# mlc-6 (Myosin Light Chain), Caenorhabditis elegans [Q21201]

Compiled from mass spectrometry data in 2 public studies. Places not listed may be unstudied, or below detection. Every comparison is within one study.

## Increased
  whole adult Caenorhabditis elegans worms fed E. coli HT115; adult day 12 vs adult day 2, both control RNAi: 1.9-fold (n=5)

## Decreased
  whole adult Caenorhabditis elegans worms fed E. coli HT115; ncl-1 RNAi vs control RNAi at adult day 2: 1.7-fold (n=5)
  whole adult Caenorhabditis elegans worms fed E. coli HT115; ncl-1 RNAi vs control RNAi at adult day 6: 1.8-fold (n=5)

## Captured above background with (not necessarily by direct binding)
  TurboID proximity-labelling pull-downs from adult Caenorhabditis elegans; TurboID::PRG-1 pull-down vs TurboID::PIE-1 3'UTR control: 9.6-fold (n=3)